Title: PC O-40:9

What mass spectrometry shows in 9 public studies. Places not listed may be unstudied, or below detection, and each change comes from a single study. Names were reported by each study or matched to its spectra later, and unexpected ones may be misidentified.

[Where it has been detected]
* liver (Mus musculus)	2 studies
* heart (Mus musculus)	2 studies
* skeletal muscle (Danio rerio)	1 study
* blood serum (Homo sapiens)	1 study
* C2C12 cells (Mus musculus)	1 study
* adrenal gland (Mus musculus)	1 study
* brain (Mus musculus)	1 study
* brown adipose tissue (Mus musculus)	1 study
* ear skin (Mus musculus)	1 study
* eye (Mus musculus)	1 study
* kidney (Mus musculus)	1 study
* skeletal muscle (Mus musculus)	1 study
* small intestine (Mus musculus)	1 study
* testis (Mus musculus)	1 study
* blood serum (Rattus norvegicus)	1 study

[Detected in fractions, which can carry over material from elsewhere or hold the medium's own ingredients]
* skeletal muscle, mitochondria (Mus musculus)	1 study

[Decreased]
* plasma of female mice with experimental autoimmune encephalomyelitis | lauric acid-rich diet vs normal chow, both with vehicle | 11× (n=9)
* brain of 8-10 week old male C57BL/6J mice | Fads2 knockout vs wild type | 2.6× (n=3)
* eye of 8-10 week old male C57BL/6J mice | Fads2 knockout vs wild type | 5.4× (n=3)
* heart of 75-day-old mice | CHCHD10 S55L mutant vs wild type, both on control diet | 2.7× (n=8)
* liver of 8-10 week old male C57BL/6J mice | Fads2 knockout vs wild type | 2.2× (n=3)